Slc5a9 – Sodium/glucose cotransporter 4 in Mus musculus [Q8VDT1]

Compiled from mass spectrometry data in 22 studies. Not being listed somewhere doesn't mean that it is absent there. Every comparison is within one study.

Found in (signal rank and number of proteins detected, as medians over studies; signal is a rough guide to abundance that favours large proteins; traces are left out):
• kidney; rank 2000 of 5700 (17 studies, middle half 1700 to 2700)
• kidney tubules; rank 3100 of 6100 (2 studies, 2800 to 3400)
• colon epithelium (Mus musculus with Citrobacter rodentium); rank 3300 of 6300 (1 study)
• colon epithelial cells; rank 4800 of 7700 (1 study)

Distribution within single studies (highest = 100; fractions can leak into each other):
• kidney 100, liver 8, brain 7

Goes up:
• wild-type C. rodentium-attached cells (6 dpi) vs uninfected, in EpCAM+ colonic epithelial cells sorted from distal colon of C57BL/6 mice: 7.6-fold (n=3)
• CRM12 C. rodentium-attached cells (6 dpi) vs uninfected, in EpCAM+ colonic epithelial cells sorted from distal colon of C57BL/6 mice: 7.7-fold (n=3)
• wild-type Citrobacter rodentium infection vs uninfected, in intestinal epithelial cells isolated from the colon of mice: 5.2-fold (n=2)
• infection with Citrobacter rodentium lacking Map and EspF vs uninfected, in intestinal epithelial cells isolated from the colon of mice: 3.8-fold (n=2)
• 4 weeks vs 1 week of age, in kidney of C57BL/6J mice: 2.3-fold (n=10)

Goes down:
• liver-specific Uox knockout vs control, in kidney of mice with hepatocyte-specific Uox deletion and control mice: 1.8-fold (n=6)

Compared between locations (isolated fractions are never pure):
• kidney vs brain, in Mus musculus: 15-fold higher (n=2)
• lung vs kidney, in Mus musculus: quantified only in kidney (n=3)